ybjD – Uncharacterized protein YbjD, Escherichia coli [P75828]

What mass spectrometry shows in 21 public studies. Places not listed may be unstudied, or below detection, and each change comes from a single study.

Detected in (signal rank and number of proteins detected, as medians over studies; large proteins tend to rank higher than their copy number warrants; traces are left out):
cultured cells (Escherichia coli with Escherichia virus T7): rank 1400 of 2700 (1 study)
cultured cells: rank 1300 of 2300 (15 studies, middle half 980 to 1400)
biofilm: rank 1300 of 2100 (2 studies, 1100 to 1500)

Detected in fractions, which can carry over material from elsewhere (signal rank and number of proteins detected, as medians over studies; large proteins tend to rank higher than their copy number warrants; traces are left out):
cultured cells, 50S ribosomal subunits: rank 140 of 560 (1 study)

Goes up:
lon E240K suppressor vs rnpA49 parent, both at 40 C — Escherichia coli K-12 MG1655 cultures — 1.5x (n=2)
5x rnpA49 amplification vs rnpA49 parent, both at 40 C — Escherichia coli K-12 MG1655 cultures — 1.9x (n=2)
evolved K4Me1 vs K4e parental strain, during mevalonate production — engineered formatotrophic Escherichia coli K4 strains carrying the mevalonate pathway plasmid — 2.8x (n=4)
evolved K4Me2 vs K4e parental strain, during mevalonate production — engineered formatotrophic Escherichia coli K4 strains carrying the mevalonate pathway plasmid — 3.4x (n=4)
stationary phase (22 h) vs exponential phase (3 h) — Escherichia coli BLR(DE3) cells grown in Luria Bertani broth — 2.4x (n=5)

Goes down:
hfq deletion vs wild type — Escherichia coli K-12 MG1655 cells grown in Gutnick minimal medium and nitrogen-starved for 24 h — 1.3x (n=3)
corramycin (0.125x MIC) vs DMSO — Escherichia coli ATCC 25922 cells grown in LB to early stationary phase — 1.8x (n=4)